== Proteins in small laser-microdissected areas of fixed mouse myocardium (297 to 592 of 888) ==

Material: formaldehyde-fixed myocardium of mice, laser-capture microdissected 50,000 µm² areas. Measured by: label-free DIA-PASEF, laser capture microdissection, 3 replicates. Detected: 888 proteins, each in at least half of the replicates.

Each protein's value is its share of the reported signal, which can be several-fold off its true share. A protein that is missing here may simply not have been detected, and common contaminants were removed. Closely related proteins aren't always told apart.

rank	gene	protein	share (ppm)	detected in
297	Eef2	Elongation factor 2	400	3/3
298	Mif	Macrophage migration inhibitory factor	400	3/3
299	Hspb8	Heat shock protein beta-8	400	3/3
300	Gstm2	Glutathione S-transferase Mu 2	390	3/3
301	Dhrs4	Dehydrogenase/reductase SDR family member 4	390	3/3
302	Lrpprc	Leucine-rich PPR motif-containing protein, mitochondrial	390	3/3
303	Hsd17b8	(3R)-3-hydroxyacyl-CoA dehydrogenase	390	3/3
304	Timm13	Mitochondrial import inner membrane translocase subunit Tim13	380	3/3
305	Col4a1	Collagen alpha-1(IV) chain	380	3/3
306	Nebl	Nebulette	380	3/3
307	Lamb1	Laminin subunit beta-1	380	3/3
308	Bckdha	2-oxoisovalerate dehydrogenase subunit alpha, mitochondrial	380	3/3
309	Opa1	Dynamin-like GTPase OPA1, mitochondrial	380	3/3
310	Hibch	3-hydroxyisobutyryl-CoA hydrolase, mitochondrial	380	3/3
311	Suclg2	Succinate--CoA ligase [GDP-forming] subunit beta, mitochondrial	370	3/3
312	H1-4/H1-2/H1-3	Histone H1.4	370	3/3
313	Ppif	Peptidyl-prolyl cis-trans isomerase F, mitochondrial	370	3/3
314	Hsd17b10	3-hydroxyacyl-CoA dehydrogenase type-2	370	3/3
315	Ryr2	Ryanodine receptor 2	370	3/3
316	Mrpl12	Large ribosomal subunit protein bL12m	370	3/3
317	Gnai2	Guanine nucleotide-binding protein G(i) subunit alpha-2	360	3/3
318	Coq3	Ubiquinone biosynthesis O-methyltransferase, mitochondrial	360	3/3
319	Ttr	Transthyretin	360	3/3
320	Ube2n	Ubiquitin-conjugating enzyme E2 N	360	3/3
321	Lmna	Prelamin-A/C	360	3/3
322	Itgb1	Integrin beta-1	350	3/3
323	Acyp2	Acylphosphatase-2	350	3/3
324	Glrx	Glutaredoxin-1	340	3/3
325	Anxa5	Annexin A5	340	3/3
326	Q8VE95	UPF0598 protein C8orf82 homolog	340	3/3
327	Adprhl1	Inactive ADP-ribosyltransferase ARH2	340	3/3
328	Bsg	Basigin	340	3/3
329	Sptbn1	Spectrin beta chain, non-erythrocytic 1	340	3/3
330	Sccpdh	Saccharopine dehydrogenase-like oxidoreductase	340	3/3
331	Rack1	Small ribosomal subunit protein RACK1	330	3/3
332	Lamb2	Laminin subunit beta-2	330	3/3
333	Ehd4	EH domain-containing protein 4	330	3/3
334	Myh7b	Myosin-7B	330	3/3
335	Tuba8	Tubulin alpha-8 chain	330	3/3
336	Rps13	Small ribosomal subunit protein uS15	330	3/3
337	Tln2	Talin-2	320	3/3
338	Endog	Endonuclease G, mitochondrial	320	3/3
339	Lonp1	Lon protease homolog, mitochondrial	320	3/3
340	Mtnd1	NADH-ubiquinone oxidoreductase chain 1	320	3/3
341	Rps7	Small ribosomal subunit protein eS7	320	3/3
342	Hk2	Hexokinase-2	320	3/3
343	Kyat3	Kynurenine--oxoglutarate transaminase 3	310	3/3
344	Iba57	Iron-sulfur cluster assembly factor IBA57, mitochondrial	310	3/3
345	Pcbp1	Poly(rC)-binding protein 1	310	3/3
346	Acad10	Acyl-CoA dehydrogenase family member 10	310	3/3
347	Acad8	Isobutyryl-CoA dehydrogenase, mitochondrial	310	3/3
348	Serpina1a/Serpina1c	Alpha-1-antitrypsin 1-1	310	3/3
349	Timm44	Mitochondrial import inner membrane translocase subunit TIM44	310	3/3
350	Hsdl2	Hydroxysteroid dehydrogenase-like protein 2	310	3/3
351	Gstk1	Glutathione S-transferase kappa 1	310	3/3
352	Cavin1	Caveolae-associated protein 1	300	3/3
353	Tomm22	Mitochondrial import receptor subunit TOM22 homolog	300	3/3
354	Afg3l2	Mitochondrial inner membrane m-AAA protease component AFG3L2	300	3/3
355	Cltc	Clathrin heavy chain 1	300	3/3
356	Gdi2	Rab GDP dissociation inhibitor beta	300	3/3
357	Rps3	Small ribosomal subunit protein uS3	290	3/3
358	Capzb	F-actin-capping protein subunit beta	290	3/3
359	Cav2	Caveolin-2	290	2/3
360	Cct3	T-complex protein 1 subunit gamma	290	3/3
361	Obscn	Obscurin	290	3/3
362	Rpl11	Large ribosomal subunit protein uL5	280	3/3
363	Gcdh	Glutaryl-CoA dehydrogenase, mitochondrial	280	3/3
364	Pdk2	[Pyruvate dehydrogenase (acetyl-transferring)] kinase isozyme 2, mitochondrial	280	3/3
365	Jph2	Junctophilin-2	280	3/3
366	Mmut	Methylmalonyl-CoA mutase, mitochondrial	280	3/3
367	Rpl24	Large ribosomal subunit protein eL24	280	3/3
368	Uqcr10	Cytochrome b-c1 complex subunit 9	280	3/3
369	Hsp90b1	Endoplasmin	280	3/3
370	Letm1	Mitochondrial proton/calcium exchanger protein	280	3/3
371	Kpnb1	Importin subunit beta-1	280	3/3
372	Tmem143	Transmembrane protein 143	280	3/3
373	Npepps	Puromycin-sensitive aminopeptidase	280	3/3
374	Pcyox1	Prenylcysteine oxidase 1	270	3/3
375	Apoa4	Apolipoprotein A-IV	270	3/3
376	Hnrnpa2b1	Heterogeneous nuclear ribonucleoproteins A2/B1	270	3/3
377	Pdhx	Pyruvate dehydrogenase protein X component, mitochondrial	270	3/3
378	Hnrnpu	Heterogeneous nuclear ribonucleoprotein U	270	3/3
379	Fbn1	Fibrillin-1	270	3/3
380	Itga7	Integrin alpha-7	270	3/3
381	Bckdhb	2-oxoisovalerate dehydrogenase subunit beta, mitochondrial	270	3/3
382	Sorbs2	Sorbin and SH3 domain-containing protein 2	260	3/3
383	Dctn1	Dynactin subunit 1	260	3/3
384	Serpina3k	Serine protease inhibitor A3K	260	3/3
385	Rps25	Small ribosomal subunit protein eS25	260	3/3
386	Pgam1	Phosphoglycerate mutase 1	260	3/3
387	Rpl14	Large ribosomal subunit protein eL14	260	3/3
388	Plin4	Perilipin-4	260	3/3
389	Msrb2	Methionine-R-sulfoxide reductase B2, mitochondrial	260	3/3
390	Hint2	Adenosine 5'-monophosphoramidase HINT2	260	3/3
391	Pgls	6-phosphogluconolactonase	260	3/3
392	Rpl13	Large ribosomal subunit protein eL13	260	3/3
393	Arpc4	Actin-related protein 2/3 complex subunit 4	260	3/3
394	Psmd11	26S proteasome non-ATPase regulatory subunit 11	260	3/3
395	Hint1	Adenosine 5'-monophosphoramidase HINT1	260	3/3
396	Serpinc1	Antithrombin-III	250	3/3
397	Vps35	Vacuolar protein sorting-associated protein 35	250	3/3
398	Rab33b	Ras-related protein Rab-33B	250	3/3
399	H1-2	Histone H1.2	250	3/3
400	Slc27a1	Long-chain fatty acid transport protein 1	250	3/3
401	Rpl30	Large ribosomal subunit protein eL30	250	3/3
402	Dbt	Lipoamide acyltransferase component of branched-chain alpha-keto acid dehydrogenase complex, mitochondrial	250	3/3
403	Flnc	Filamin-C	250	3/3
404	Nol3	Nucleolar protein 3	250	2/3
405	Naca	Nascent polypeptide-associated complex subunit alpha, muscle-specific form	250	3/3
406	Coq7	NADPH-dependent 3-demethoxyubiquinone 3-hydroxylase, mitochondrial	250	3/3
407	Isca2	Iron-sulfur cluster assembly 2 homolog, mitochondrial	250	3/3
408	Rpl13a	Large ribosomal subunit protein uL13	240	3/3
409	Wdr1	WD repeat-containing protein 1	240	3/3
410	Rps19	Small ribosomal subunit protein eS19	240	3/3
411	Anxa7	Annexin A7	240	3/3
412	Ppp2r1a	Serine/threonine-protein phosphatase 2A 65 kDa regulatory subunit A alpha isoform	240	3/3
413	Me3	NADP-dependent malic enzyme, mitochondrial	240	3/3
414	Rab11b/Rab11a	Ras-related protein Rab-11B	240	3/3
415	Cox7a2	Cytochrome c oxidase subunit 7A2, mitochondrial	240	3/3
416	Nampt	Nicotinamide phosphoribosyltransferase	240	3/3
417	Coq6	Ubiquinone biosynthesis monooxygenase COQ6, mitochondrial	240	3/3
418	Ptgr3	Prostaglandin reductase-3	240	3/3
419	Trap1	Heat shock protein 75 kDa, mitochondrial	230	3/3
420	Rmdn1	Regulator of microtubule dynamics protein 1	230	3/3
421	Coa3	Cytochrome c oxidase assembly factor 3 homolog, mitochondrial	230	3/3
422	Rpl23	Large ribosomal subunit protein uL14	230	3/3
423	Gyg1	Glycogenin-1	230	3/3
424	Cdh2	Cadherin-2	230	3/3
425	Anp32a	Acidic leucine-rich nuclear phosphoprotein 32 family member A	230	3/3
426	Hnrnpc	Heterogeneous nuclear ribonucleoproteins C1/C2	230	3/3
427	Apool	MICOS complex subunit Mic27	230	3/3
428	Anxa1	Annexin A1	230	3/3
429	Hspa4	Heat shock 70 kDa protein 4	230	3/3
430	Rps2	Small ribosomal subunit protein uS5	230	3/3
431	Sgcg	Gamma-sarcoglycan	230	3/3
432	Arhgdia	Rho GDP-dissociation inhibitor 1	230	3/3
433	Eef1d	Elongation factor 1-delta	230	3/3
434	Sorbs1	Sorbin and SH3 domain-containing protein 1	230	3/3
435	Adss1	Adenylosuccinate synthetase isozyme 1	220	3/3
436	Smyd1	Histone-lysine N-methyltransferase Smyd1	220	3/3
437	Ddt	D-dopachrome decarboxylase	220	3/3
438	Calm1/Calm2/Calm3	Calmodulin-1	220	3/3
439	Rab18	Ras-related protein Rab-18	220	3/3
440	Slc25a42	Mitochondrial coenzyme A transporter SLC25A42	220	3/3
441	Mpc2	Mitochondrial pyruvate carrier 2	220	3/3
442	Rps28	Small ribosomal subunit protein eS28	220	3/3
443	Vps26a	Vacuolar protein sorting-associated protein 26A	220	3/3
444	Dbi	Acyl-CoA-binding protein	220	3/3
445	Ppib	Peptidyl-prolyl cis-trans isomerase B	220	3/3
446	Naxe	NAD(P)H-hydrate epimerase	220	3/3
447	Slc8a1	Sodium/calcium exchanger 1	220	3/3
448	Pdk1	[Pyruvate dehydrogenase (acetyl-transferring)] kinase isozyme 1, mitochondrial	220	3/3
449	Echdc2	Enoyl-CoA hydratase domain-containing protein 2, mitochondrial	220	3/3
450	Hsd17b4	Peroxisomal multifunctional enzyme type 2	210	3/3
451	Serpinh1	Serpin H1	210	3/3
452	Cox7c	Cytochrome c oxidase subunit 7C, mitochondrial	210	3/3
453	Abcb8	Mitochondrial potassium channel ATP-binding subunit	210	3/3
454	Ak2	Adenylate kinase 2, mitochondrial	210	3/3
455	Rpl35a	Large ribosomal subunit protein eL33	210	3/3
456	Ywhaz	14-3-3 protein zeta/delta	210	3/3
457	Rpl15	Large ribosomal subunit protein eL15	210	3/3
458	Ilk	Scaffold protein ILK	210	3/3
459	Rps24	Small ribosomal subunit protein eS24	210	3/3
460	Cct8	T-complex protein 1 subunit theta	210	3/3
461	Eef1a1	Elongation factor 1-alpha 1	210	3/3
462	Rpl19	Large ribosomal subunit protein eL19	210	3/3
463	Capza2	F-actin-capping protein subunit alpha-2	210	3/3
464	Cct2	T-complex protein 1 subunit beta	210	3/3
465	Ddx39b/Ddx39a	Spliceosome RNA helicase Ddx39b	210	3/3
466	Ehd2	EH domain-containing protein 2	210	3/3
467	Tppp3	Tubulin polymerization-promoting protein family member 3	210	2/3
468	Pfkl	ATP-dependent 6-phosphofructokinase, liver type	200	3/3
469	Fahd1	Oxaloacetate tautomerase FAHD1, mitochondrial	200	3/3
470	Gsta4	Glutathione S-transferase A4	200	3/3
471	Sgca	Alpha-sarcoglycan	200	3/3
472	Ddost	Dolichyl-diphosphooligosaccharide--protein glycosyltransferase 48 kDa subunit	200	3/3
473	Rplp0	Large ribosomal subunit protein uL10	200	3/3
474	Slc25a20	Mitochondrial carnitine/acylcarnitine carrier protein	200	3/3
475	Rpl12	Large ribosomal subunit protein uL11	200	3/3
476	Rab7a	Ras-related protein Rab-7a	200	3/3
477	Rpl27	Large ribosomal subunit protein eL27	200	3/3
478	Gfm1	Elongation factor G, mitochondrial	200	3/3
479	Timm8b	Mitochondrial import inner membrane translocase subunit Tim8 B	200	3/3
480	Sgcd	Delta-sarcoglycan	200	3/3
481	Mlycd	Malonyl-CoA decarboxylase, mitochondrial	200	3/3
482	Gbe1	1,4-alpha-glucan-branching enzyme	190	3/3
483	Lap3	Cytosol aminopeptidase	190	3/3
484	Eef1b	Elongation factor 1-beta	190	3/3
485	Dnaja3	DnaJ homolog subfamily A member 3, mitochondrial	190	3/3
486	Gcsh	Glycine cleavage system H protein, mitochondrial	190	3/3
487	Paics	Bifunctional phosphoribosylaminoimidazole carboxylase/phosphoribosylaminoimidazole succinocarboxamide synthetase	190	3/3
488	Arf3/Arf1/Arf2	ADP-ribosylation factor 3	190	3/3
489	Etfrf1	Electron transfer flavoprotein regulatory factor 1	190	2/3
490	Lum	Lumican	180	3/3
491	Macrod1	ADP-ribose glycohydrolase MACROD1	180	3/3
492	Nid2	Nidogen-2	180	3/3
493	Itih1	Inter-alpha-trypsin inhibitor heavy chain H1	180	2/3
494	Hk1	Hexokinase-1	180	3/3
495	Isoc2a	Isochorismatase domain-containing protein 2A	180	3/3
496	Psma2	Proteasome subunit alpha type-2	180	3/3
497	Unc45b	Protein unc-45 homolog B	180	2/3
498	Rps18	Small ribosomal subunit protein uS13	180	3/3
499	Rps3a	Small ribosomal subunit protein eS1	180	3/3
500	Flna	Filamin-A	180	2/3
501	Arl6ip5	PRA1 family protein 3	180	3/3
502	Akr7a2	Aflatoxin B1 aldehyde reductase member 2	180	3/3
503	Eci2	Enoyl-CoA delta isomerase 2	180	3/3
504	Rpl21	Large ribosomal subunit protein eL21	180	3/3
505	Bag3	BAG family molecular chaperone regulator 3	180	3/3
506	D1Pas1/Ddx3y/Ddx3x	Putative ATP-dependent RNA helicase Pl10	180	3/3
507	Dync1h1	Cytoplasmic dynein 1 heavy chain 1	170	3/3
508	Cbr1	Carbonyl reductase [NADPH] 1	170	3/3
509	Tollip	Toll-interacting protein	170	3/3
510	Hnrnpa1	Heterogeneous nuclear ribonucleoprotein A1	170	3/3
511	Lpl	Lipoprotein lipase	170	3/3
512	Aldh5a1	Succinate-semialdehyde dehydrogenase, mitochondrial	170	3/3
513	Nsfl1c	NSFL1 cofactor p47	170	3/3
514	Dpysl2	Dihydropyrimidinase-related protein 2	170	3/3
515	Htra2	Serine protease HTRA2, mitochondrial	170	3/3
516	Dnm1l	Dynamin-1-like protein	170	3/3
517	Myh9	Myosin-9	170	3/3
518	Rps16	Small ribosomal subunit protein uS9	170	3/3
519	Iars2	Isoleucine--tRNA ligase, mitochondrial	170	3/3
520	Fah	Fumarylacetoacetase	170	3/3
521	Pdk4	[Pyruvate dehydrogenase (acetyl-transferring)] kinase isozyme 4, mitochondrial	170	3/3
522	Fgb	Fibrinogen beta chain	170	3/3
523	Bcl2l13	Bcl-2-like protein 13	170	3/3
524	Myl6	Myosin light polypeptide 6	170	2/3
525	Camk2d	Calcium/calmodulin-dependent protein kinase type II subunit delta	160	3/3
526	Cand2	Cullin-associated NEDD8-dissociated protein 2	160	3/3
527	Rtn4ip1	NAD(P)H oxidoreductase RTN4IP1, mitochondrial	160	3/3
528	Gpc1	Glypican-1	160	3/3
529	Pc	Pyruvate carboxylase, mitochondrial	160	3/3
530	Eprs1	Bifunctional glutamate/proline--tRNA ligase	160	3/3
531	Ran/Rasl2-9	GTP-binding nuclear protein Ran	160	3/3
532	Adipoq	Adiponectin	160	3/3
533	Cp	Ceruloplasmin	160	3/3
534	Hnrnpk	Heterogeneous nuclear ribonucleoprotein K	160	3/3
535	Rpl31	Large ribosomal subunit protein eL31	160	3/3
536	Msn	Moesin	160	3/3
537	Mecr	Enoyl-[acyl-carrier-protein] reductase, mitochondrial	160	3/3
538	Ak4	Adenylate kinase 4, mitochondrial	160	3/3
539	Ablim1	Actin-binding LIM protein 1	160	3/3
540	Naxd	ATP-dependent (S)-NAD(P)H-hydrate dehydratase	160	3/3
541	Lypla1	Acyl-protein thioesterase 1	160	3/3
542	Psma5	Proteasome subunit alpha type-5	160	3/3
543	Rpl9	Large ribosomal subunit protein uL6	160	3/3
544	Ehd1	EH domain-containing protein 1	160	3/3
545	Fbp2	Fructose-1,6-bisphosphatase isozyme 2	160	3/3
546	Mtx2	Metaxin-2	160	3/3
547	Dglucy	D-glutamate cyclase, mitochondrial	160	3/3
548	Pgm5	Phosphoglucomutase-like protein 5	150	3/3
549	Cavin4	Caveolae-associated protein 4	150	3/3
550	Abcb7	Iron-sulfur clusters transporter ABCB7, mitochondrial	150	2/3
551	Gc	Vitamin D-binding protein	150	3/3
552	Txn	Thioredoxin	150	3/3
553	Acadsb	Short/branched chain specific acyl-CoA dehydrogenase, mitochondrial	150	3/3
554	Dsg2	Desmoglein-2	150	3/3
555	Tpt1	Translationally-controlled tumor protein	150	3/3
556	Kgd4	Alpha-ketoglutarate dehydrogenase component 4	150	3/3
557	Tmem65	Transmembrane protein 65	150	3/3
558	Cct4	T-complex protein 1 subunit delta	150	3/3
559	Tomm40	Mitochondrial import receptor subunit TOM40 homolog	150	3/3
560	Pzp	Pregnancy zone protein	150	3/3
561	Gys1	Glycogen [starch] synthase, muscle	150	3/3
562	Rab14	Ras-related protein Rab-14	150	3/3
563	Prep	Prolyl endopeptidase	150	3/3
564	Adh5	Alcohol dehydrogenase class-3	150	3/3
565	Fkbp3	Peptidyl-prolyl cis-trans isomerase FKBP3	140	3/3
566	Rpl22	Large ribosomal subunit protein eL22	140	3/3
567	Eif3a	Eukaryotic translation initiation factor 3 subunit A	140	3/3
568	Hpx	Hemopexin	140	3/3
569	Speg	Striated muscle-specific serine/threonine-protein kinase	140	3/3
570	Mtco1	Cytochrome c oxidase subunit 1	140	2/3
571	Rps6	Small ribosomal subunit protein eS6	140	3/3
572	Ppa2	Inorganic pyrophosphatase 2, mitochondrial	140	3/3
573	Tagln2	Transgelin-2	140	3/3
574	Tcp1	T-complex protein 1 subunit alpha	140	3/3
575	Rps15a	Small ribosomal subunit protein uS8	140	3/3
576	Col15a1	Collagen alpha-1(XV) chain	140	3/3
577	Prkar1a	cAMP-dependent protein kinase type I-alpha regulatory subunit	140	3/3
578	Ighm	Immunoglobulin heavy constant mu	140	3/3
579	Ndufs8	NADH dehydrogenase [ubiquinone] iron-sulfur protein 8, mitochondrial	140	3/3
580	Glo1	Lactoylglutathione lyase	140	3/3
581	P4hb	Protein disulfide-isomerase	140	3/3
582	Uqcc2	Ubiquinol-cytochrome c reductase complex assembly factor 2	140	3/3
583	Tpm4	Tropomyosin alpha-4 chain	140	2/3
584	Ndufaf3	NADH dehydrogenase [ubiquinone] 1 alpha subcomplex assembly factor 3	140	3/3
585	Xpnpep1	Xaa-Pro aminopeptidase 1	140	3/3
586	Psmd14	26S proteasome non-ATPase regulatory subunit 14	140	3/3
587	Psma4	Proteasome subunit alpha type-4	140	3/3
588	Rac1/Rac3/Rac2	Ras-related C3 botulinum toxin substrate 1	130	3/3
589	Dmd	Dystrophin	130	3/3
590	Mpi	Mannose-6-phosphate isomerase	130	2/3
591	Maob	Amine oxidase [flavin-containing] B	130	3/3
592	Bcam	Basal cell adhesion molecule	130	2/3